# Acetaminophen

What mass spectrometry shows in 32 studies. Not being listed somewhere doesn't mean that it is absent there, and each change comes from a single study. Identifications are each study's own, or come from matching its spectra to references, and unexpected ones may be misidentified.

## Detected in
blood plasma (Homo sapiens)  11 studies
blood serum (Homo sapiens)  6 studies
urine (Homo sapiens)  4 studies
feces (Homo sapiens)  4 studies
blood (Homo sapiens)  2 studies
feces (microbial community with Homo sapiens)  2 studies
breast milk (Homo sapiens)  1 study
pancreatic cyst fluid (Homo sapiens)  1 study
liver (Homo sapiens)  1 study
jejunum lumen (Homo sapiens)  1 study
saliva (Homo sapiens)  1 study
small intestine lumen (microbial community with Homo sapiens)  1 study
stool (microbial community with Homo sapiens)  1 study

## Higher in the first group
stool of healthy adult volunteers; exclusive enteral nutrition diet vs omnivore diet: 1.8x (n=10)